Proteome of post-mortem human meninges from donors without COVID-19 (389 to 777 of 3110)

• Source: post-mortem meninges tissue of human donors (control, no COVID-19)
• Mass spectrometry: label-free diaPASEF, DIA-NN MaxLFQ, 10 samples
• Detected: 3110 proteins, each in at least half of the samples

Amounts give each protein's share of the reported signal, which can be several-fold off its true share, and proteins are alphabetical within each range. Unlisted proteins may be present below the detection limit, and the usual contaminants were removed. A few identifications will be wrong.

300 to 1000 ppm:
Gene	Protein
AHSG	Alpha-2-HS-glycoprotein
ARPC5	Actin-related protein 2/3 complex subunit 5
RPS3	Small ribosomal subunit protein uS3
SERPIND1	Heparin cofactor 2

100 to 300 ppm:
Gene	Protein name
A0A0G2JRQ6	Ig-like domain-containing protein
ABHD14B	Putative protein-lysine deacylase ABHD14B
ACAT1	Acetyl-CoA acetyltransferase, mitochondrial
ACLY	ATP-citrate synthase
ACO1	Cytoplasmic aconitate hydratase
ACTR3	Actin-related protein 3
ADD1	Alpha-adducin
ADD3	Gamma-adducin
ADH5	Alcohol dehydrogenase class-3
ADK	Adenosine kinase
AGL	Glycogen debranching enzyme
AGRN	Agrin
AHCYL2	Adenosylhomocysteinase 3
AHSP	Alpha-hemoglobin-stabilizing protein
AK3	GTP:AMP phosphotransferase AK3, mitochondrial
AKAP17A	A-kinase anchor protein 17A
AKR1B1	Aldo-keto reductase family 1 member B1
AKR1C3	Aldo-keto reductase family 1 member C3
AKR1D1	Aldo-keto reductase family 1 member D1
ALDH1A1	Aldehyde dehydrogenase 1A1
ALDH6A1	Methylmalonate-semialdehyde/malonate-semialdehyde dehydrogenase [acylating], mitochondrial
ALDH7A1	Alpha-aminoadipic semialdehyde dehydrogenase
ALDH9A1	4-trimethylaminobutyraldehyde dehydrogenase
ALDOC	Fructose-bisphosphate aldolase C
ALOX5AP	Arachidonate 5-lipoxygenase-activating protein
ALYREF	THO complex subunit 4
ANG	Angiogenin
ANXA11	Annexin A11
ANXA3	Annexin A3
AP2A1	AP-2 complex subunit alpha-1
APEH	Acylamino-acid-releasing enzyme
APMAP	Adipocyte plasma membrane-associated protein
APOC1	Apolipoprotein C-I
APOH	Beta-2-glycoprotein 1
APRT	Adenine phosphoribosyltransferase
ARF5	ADP-ribosylation factor 5
ARHGAP1	Rho GTPase-activating protein 1
ARHGDIB	Rho GDP-dissociation inhibitor 2
ARL6IP5	PRA1 family protein 3
ARL8A/ARL8B	ADP-ribosylation factor-like protein 8A
ARPC1B	Actin-related protein 2/3 complex subunit 1B
ARPC2	Actin-related protein 2/3 complex subunit 2
ASPH	Aspartyl/asparaginyl beta-hydroxylase
ATIC	Bifunctional purine biosynthesis protein ATIC
ATP1A1	Sodium/potassium-transporting ATPase subunit alpha-1
ATP2B4	Plasma membrane calcium-transporting ATPase 4
ATP5F1E/ATP5F1EP2	ATP synthase F(1) complex subunit epsilon, mitochondrial
ATP5PB	ATP synthase peripheral stalk subunit b, mitochondrial
ATP5PO	ATP synthase peripheral stalk subunit OSCP, mitochondrial
ATP6AP1	V-type proton ATPase subunit S1
ATP6V1A	V-type proton ATPase catalytic subunit A
AZGP1	Zinc-alpha-2-glycoprotein
BCAM	Basal cell adhesion molecule
BLVRA	Biliverdin reductase A
BSG	Basigin
BST1	ADP-ribosyl cyclase/cyclic ADP-ribose hydrolase 2
C1S	Complement C1s subcomponent
C6	Complement component C6
C8A	Complement component C8 alpha chain
CALM1/CALM2/CALM3	Calmodulin-1
CALR	Calreticulin
CALU	Calumenin
CANX	Calnexin
CAP1	Adenylyl cyclase-associated protein 1
CAPN2	Calpain-2 catalytic subunit
CAPZA1	F-actin-capping protein subunit alpha-1
CAPZA2	F-actin-capping protein subunit alpha-2
CAPZB	F-actin-capping protein subunit beta
CCS	Copper chaperone for superoxide dismutase
CCT4	T-complex protein 1 subunit delta
CCT6A	T-complex protein 1 subunit zeta
CCT7	T-complex protein 1 subunit eta
CCT8	T-complex protein 1 subunit theta
CD14	Monocyte differentiation antigen CD14
CD59	CD59 glycoprotein
CD9	CD9 antigen
CDC42	Cell division control protein 42 homolog
CES1	Liver carboxylesterase 1
CFB	Complement factor B
CFI	Complement factor I
CLEC3B	Tetranectin
CMBL	Carboxymethylenebutenolidase homolog
COPA	Coatomer subunit alpha
COPB2	Coatomer subunit beta'
CORO1A	Coronin-1A
CORO1B	Coronin-1B
CORO1C	Coronin-1C
COTL1	Coactosin-like protein
CPNE3	Copine-3
CREG1	Protein CREG1
CROCC	Rootletin
CRYL1	Lambda-crystallin homolog
CSRP1	Cysteine and glycine-rich protein 1
CST3	Cystatin-C
CTNNB1	Catenin beta-1
CTSB	Cathepsin B
CYBB	NADPH oxidase 2
CYFIP1/CYFIP2	Cytoplasmic FMR1-interacting protein 1
DAD1	Dolichyl-diphosphooligosaccharide--protein glycosyltransferase subunit DAD1
DARS1	Aspartate--tRNA ligase, cytoplasmic
DBI	Acyl-CoA-binding protein
DDAH1	N(G),N(G)-dimethylarginine dimethylaminohydrolase 1
DDAH2	Putative hydrolase DDAH2
DDX39A/DDX39B	ATP-dependent RNA helicase DDX39A
DES	Desmin
DHRS7	Dehydrogenase/reductase SDR family member 7
DMD	Dystrophin
DMTN	Dematin
DNASE1L3	Deoxyribonuclease gamma
DPP3	Dipeptidyl peptidase 3
DSP	Desmoplakin
DSTN	Destrin
DYNC1I2	Cytoplasmic dynein 1 intermediate chain 2
DYNLL1/DYNLL2	Dynein light chain 1, cytoplasmic
EEF1D	Elongation factor 1-delta
EFEMP1	EGF-containing fibulin-like extracellular matrix protein 1
EHD1	EH domain-containing protein 1
EIF3G	Eukaryotic translation initiation factor 3 subunit G
EIF4A1	Eukaryotic initiation factor 4A-I
ELANE	Neutrophil elastase
ENO2	Gamma-enolase
ENTPD1	Ectonucleoside triphosphate diphosphohydrolase 1
EPB41	Protein 4.1
EPB42	Protein 4.2
EPPK1/PLEC	Epiplakin
ETFB	Electron transfer flavoprotein subunit beta
EZR	Ezrin
F12	Coagulation factor XII
F2	Prothrombin
FABP3	Fatty acid-binding protein, heart
FBLN5	Fibulin-5
FCGRT	IgG receptor FcRn large subunit p51
FERMT3	Fermitin family homolog 3
FLOT1	Flotillin-1
FSCN1	Fascin
G6PD	Glucose-6-phosphate 1-dehydrogenase
GART	Trifunctional purine biosynthetic protein adenosine-3
GCA	Grancalcin
GDI2	Rab GDP dissociation inhibitor beta
GET3	ATPase GET3
GLUD1	Glutamate dehydrogenase 1, mitochondrial
GLUL	Glutamine synthetase
GOT1	Aspartate aminotransferase, cytoplasmic
GOT2	Aspartate aminotransferase, mitochondrial
GRN	Progranulin
GSTM1/GSTM5	Glutathione S-transferase Mu 1
GSTM3	Glutathione S-transferase Mu 3
GSTP1	Glutathione S-transferase P
H1-5	Histone H1.5
H2AC20/H2AC18	Histone H2A type 2-C
H2BC20P/H2BC19P/H2BC26	Putative histone H2B type 2-C
HADHA	Trifunctional enzyme subunit alpha, mitochondrial
HADHB	Trifunctional enzyme subunit beta, mitochondrial
HAGH	Hydroxyacylglutathione hydrolase, mitochondrial
HBG2	Hemoglobin subunit gamma-2
HEXB	Beta-hexosaminidase subunit beta
HK1	Hexokinase-1
HLA-A	HLA class I histocompatibility antigen, A alpha chain
HLA-DQB1	HLA class II histocompatibility antigen, DQ beta 1 chain
HMGB1	High mobility group protein B1
HNRNPA1	Heterogeneous nuclear ribonucleoprotein A1
HNRNPC	Heterogeneous nuclear ribonucleoproteins C1/C2
HNRNPK	Heterogeneous nuclear ribonucleoprotein K
HNRNPM	Heterogeneous nuclear ribonucleoprotein M
HP1BP3	Heterochromatin protein 1-binding protein 3
HPRT1	Hypoxanthine-guanine phosphoribosyltransferase
HSD17B10	3-hydroxyacyl-CoA dehydrogenase type-2
HSD17B4	Peroxisomal multifunctional enzyme type 2
HSPA6	Heat shock 70 kDa protein 6
HSPA9	Stress-70 protein, mitochondrial
HSPD1	60 kDa heat shock protein, mitochondrial
IDH1	Isocitrate dehydrogenase [NADP] cytoplasmic
IGF2	Insulin-like growth factor 2
IGFBP5	Insulin-like growth factor-binding protein 5
IGFBP7	Insulin-like growth factor-binding protein 7
IGHG3	Immunoglobulin heavy constant gamma 3
IGHV3OR16-12_HUMAN	Immunoglobulin heavy variable 3/OR16-12 (non-functional)
IGHV5-51	Immunoglobulin heavy variable 5-51
IGKV1-39/IGKV1D-39	Immunoglobulin kappa variable 1-39
IGKV1D-33/IGKV1-33	Immunoglobulin kappa variable 1D-33
IGKV2D-24/IGKV2-24	Probable non-functional immunoglobulin kappa variable 2D-24
IGLC3	Immunoglobulin lambda constant 3
IGLV1-47	Immunoglobulin lambda variable 1-47
IGLV3-19	Immunoglobulin lambda variable 3-19
IGLV3-25	Immunoglobulin lambda variable 3-25
ILK	Scaffold protein ILK
IMMT	MICOS complex subunit MIC60
ITGA1	Integrin alpha-1
ITGAV	Integrin alpha-V
ITIH1	Inter-alpha-trypsin inhibitor heavy chain H1
ITIH5	Inter-alpha-trypsin inhibitor heavy chain H5
JCHAIN	Immunoglobulin J chain
LAMA4	Laminin subunit alpha-4
LAMP1	Lysosome-associated membrane glycoprotein 1
LAMP2	Lysosome-associated membrane glycoprotein 2
LANCL1	Glutathione S-transferase LANCL1
LBP	Lipopolysaccharide-binding protein
LCP1	Plastin-2
LGALS3BP	Galectin-3-binding protein
LHPP	Phospholysine phosphohistidine inorganic pyrophosphate phosphatase
LIN7C	Protein lin-7 homolog C
LTF	Lactotransferrin
MACROH2A1	Core histone macro-H2A.1
MAP1B	Microtubule-associated protein 1B
MAP3K5	Mitogen-activated protein kinase kinase kinase 5
MAPK1	Mitogen-activated protein kinase 1
MAPK3	Mitogen-activated protein kinase 3
MATN4	Matrilin-4
MGAT1	Alpha-1,3-mannosyl-glycoprotein 2-beta-N-acetylglucosaminyltransferase
MPO	Myeloperoxidase
MPST	3-mercaptopyruvate sulfurtransferase
MTHFD1	C-1-tetrahydrofolate synthase, cytoplasmic
MVP	Major vault protein
MYH10	Myosin-10
MYH14	Myosin-14
MYL12B/MYL12A	Myosin regulatory light chain 12B
MYO1D	Unconventional myosin-Id
MYOF	Myoferlin
NAMPT	Nicotinamide phosphoribosyltransferase
NAP1L4	Nucleosome assembly protein 1-like 4
NDUFA13	NADH dehydrogenase [ubiquinone] 1 alpha subcomplex subunit 13
NDUFS2	NADH dehydrogenase [ubiquinone] iron-sulfur protein 2, mitochondrial
NDUFS3	NADH dehydrogenase [ubiquinone] iron-sulfur protein 3, mitochondrial
NDUFV1	NADH dehydrogenase [ubiquinone] flavoprotein 1, mitochondrial
NIPSNAP2	Protein NipSnap homolog 2
NME1	Nucleoside diphosphate kinase A
NONO	Non-POU domain-containing octamer-binding protein
NPEPPS	Puromycin-sensitive aminopeptidase
NPM1	Nucleophosmin
NPNT	Nephronectin
NSF	Vesicle-fusing ATPase
NT5E	5'-nucleotidase
NUDT21	Cleavage and polyadenylation specificity factor subunit 5
NUTF2	Nuclear transport factor 2
OGDH	2-oxoglutarate dehydrogenase complex component E1
OTUB1	Ubiquitin thioesterase OTUB1
OXSR1	Serine/threonine-protein kinase OSR1
P4HB	Protein disulfide-isomerase
PAFAH1B1	Platelet-activating factor acetylhydrolase IB subunit beta
PAFAH1B3	Platelet-activating factor acetylhydrolase IB subunit alpha1
PALM	Paralemmin-1
PALS2	Protein PALS2
PCOLCE	Procollagen C-endopeptidase enhancer 1
PCYOX1	Prenylcysteine oxidase 1
PDCD6	Programmed cell death protein 6
PDCD6IP	Programmed cell death 6-interacting protein
PDHA1	Pyruvate dehydrogenase E1 component subunit alpha, somatic form, mitochondrial
PDIA4	Protein disulfide-isomerase A4
PDXK	Pyridoxal kinase
PGAM1	Phosphoglycerate mutase 1
PGD	6-phosphogluconate dehydrogenase, decarboxylating
PGM2	Phosphopentomutase
PGRMC2	Membrane-associated progesterone receptor component 2
PHB1	Prohibitin 1
PHB2	Prohibitin-2
PITHD1	PITH domain-containing protein 1
PKLR	Pyruvate kinase PKLR
PLS3	Plastin-3
PML	Protein PML
PODN	Podocan
POR	NADPH--cytochrome P450 reductase
PPA1	Inorganic pyrophosphatase
PPP6R1	Serine/threonine-protein phosphatase 6 regulatory subunit 1
PRDX5	Peroxiredoxin-5, mitochondrial
PRKACA/PRKACB	cAMP-dependent protein kinase catalytic subunit alpha
PRKDC	DNA-dependent protein kinase catalytic subunit
PROS1	Vitamin K-dependent protein S
PRPS2/PRPS1	Ribose-phosphate pyrophosphokinase 2
PSAT1	Phosphoserine aminotransferase
PSMA1	Proteasome subunit alpha type-1
PSMA3	Proteasome subunit alpha type-3
PSMA5	Proteasome subunit alpha type-5
PSMA6	Proteasome subunit alpha type-6
PSMA7	Proteasome subunit alpha type-7
PSMB1	Proteasome subunit beta type-1
PSMC1	26S proteasome regulatory subunit 4
PSMC4	26S proteasome regulatory subunit 6B
PSMD11	26S proteasome non-ATPase regulatory subunit 11
PSMD14	26S proteasome non-ATPase regulatory subunit 14
PSMD6	26S proteasome non-ATPase regulatory subunit 6
PSME2	Proteasome activator complex subunit 2
PTGES3	Prostaglandin E synthase 3
QSOX1	Sulfhydryl oxidase 1
RAB10	Ras-related protein Rab-10
RAB11B	Ras-related protein Rab-11B
RAB14	Ras-related protein Rab-14
RAB15	Ras-related protein Rab-15
RAB1A/RAB1B	Ras-related protein Rab-1A
RAB7A	Ras-related protein Rab-7a
RAN	GTP-binding nuclear protein Ran
RAP1B/RAP1A	Ras-related protein Rap-1b
RBP4	Retinol-binding protein 4
RMDN3	Regulator of microtubule dynamics protein 3
RNASE4	Ribonuclease 4
RNH1	Ribonuclease inhibitor
RPIA	Ribose-5-phosphate isomerase
RPL10	Large ribosomal subunit protein uL16
RPL10A	Large ribosomal subunit protein uL1
RPL14	Large ribosomal subunit protein eL14
RPL18	Large ribosomal subunit protein eL18
RPL18A	Large ribosomal subunit protein eL20
RPL19	Large ribosomal subunit protein eL19
RPL26/RPL26L1	Large ribosomal subunit protein uL24
RPL27	Large ribosomal subunit protein eL27
RPL27A	Large ribosomal subunit protein uL15
RPL34	Large ribosomal subunit protein eL34
RPL35	Large ribosomal subunit protein uL29
RPL36	Large ribosomal subunit protein eL36
RPL4	Large ribosomal subunit protein uL4
RPN2	Dolichyl-diphosphooligosaccharide--protein glycosyltransferase subunit 2
RPS10	Small ribosomal subunit protein eS10
RPS11	Small ribosomal subunit protein uS17
RPS16	Small ribosomal subunit protein uS9
RPS20	Small ribosomal subunit protein uS10
RPS25	Small ribosomal subunit protein eS25
RPS26/RPS26P11	Small ribosomal subunit protein eS26
RPS7	Small ribosomal subunit protein eS7
RPS8	Small ribosomal subunit protein eS8
RPSA	Small ribosomal subunit protein uS2
RSU1	Ras suppressor protein 1
S100A10	Protein S100-A10
S100A11	Protein S100-A11
S100A8	Protein S100-A8
S100A9	Protein S100-A9
SAA2	Serum amyloid A-2 protein
SAA4	Serum amyloid A-4 protein
SEMA3B	Semaphorin-3B
SEPTIN11	Septin-11
SEPTIN2	Septin-2
SEPTIN6/SEPTIN11	Septin-6
SEPTIN7	Septin-7
SEPTIN8	Septin-8
SERPINA4	Kallistatin
SERPINB1	Leukocyte elastase inhibitor
SERPINB6	Serpin B6
SERPINF2	Alpha-2-antiplasmin
SET	Protein SET
SFPQ	Splicing factor, proline- and glutamine-rich
SH3BGRL	Adapter SH3BGRL
SH3BGRL3	SH3 domain-binding glutamic acid-rich-like protein 3
SHROOM2	Protein Shroom2
SIPA1	Signal-induced proliferation-associated protein 1
SLC25A13	Electrogenic aspartate/glutamate antiporter SLC25A13, mitochondrial
SLC29A1	Equilibrative nucleoside transporter 1
SLPI	Antileukoproteinase
SND1	Staphylococcal nuclease domain-containing protein 1
SNRNP70	U1 small nuclear ribonucleoprotein 70 kDa
SNRPB/SNRPN	Small nuclear ribonucleoprotein-associated proteins B and B'
SNRPD3	Small nuclear ribonucleoprotein Sm D3
SNRPGP15/SNRPG	Putative small nuclear ribonucleoprotein G-like protein 15
SNTB2	Beta-2-syntrophin
SOD1	Superoxide dismutase [Cu-Zn]
SORD	Sorbitol dehydrogenase
SRSF7	Serine/arginine-rich splicing factor 7
SSR1	Translocon-associated protein subunit alpha
ST13	Hsc70-interacting protein
STAB1	Stabilin-1
STAT3	Signal transducer and activator of transcription 3
STIP1	Stress-induced-phosphoprotein 1
STT3A	Dolichyl-diphosphooligosaccharide--protein glycosyltransferase subunit STT3A
STXBP1	Syntaxin-binding protein 1
SULT1A1	Sulfotransferase 1A1
SYNE1	Nesprin-1
SYNM	Synemin
SYPL1	Synaptophysin-like protein 1
TANC2	Protein TANC2
THSD4	Thrombospondin type-1 domain-containing protein 4
THY1	Thy-1 membrane glycoprotein
TK2	Thymidine kinase 2, mitochondrial
TLN1	Talin-1
TMED9	Transmembrane emp24 domain-containing protein 9
TMEM43	Transmembrane protein 43
TNS1	Tensin-1
TNXB	Tenascin-X
TPP1	Tripeptidyl-peptidase 1
TRAPPC3	Trafficking protein particle complex subunit 3
TXNDC5	Thioredoxin domain-containing protein 5
TXNL1	Thioredoxin-like protein 1
UBA1	Ubiquitin-like modifier-activating enzyme 1
UBE2N	Ubiquitin-conjugating enzyme E2 N
UGP2	UTP--glucose-1-phosphate uridylyltransferase
UQCRC1	Cytochrome b-c1 complex subunit 1, mitochondrial
VPS26A	Vacuolar protein sorting-associated protein 26A
VPS35	Vacuolar protein sorting-associated protein 35
YWHAH	14-3-3 protein eta